Title: Macaca fascicularis RNA helicase (DDX6)

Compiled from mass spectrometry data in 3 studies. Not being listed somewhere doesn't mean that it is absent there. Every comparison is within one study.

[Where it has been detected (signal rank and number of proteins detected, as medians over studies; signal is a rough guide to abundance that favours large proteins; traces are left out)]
cerebral cortex: #940 of 5300 (1 study)
spinal cord: #1100 of 5200 (1 study)
liver: #1500 of 4300 (1 study)

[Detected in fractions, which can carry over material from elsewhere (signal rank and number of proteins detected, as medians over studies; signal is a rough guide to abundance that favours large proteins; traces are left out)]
cerebral cortex, synaptosomes: #1300 of 7900 (1 study)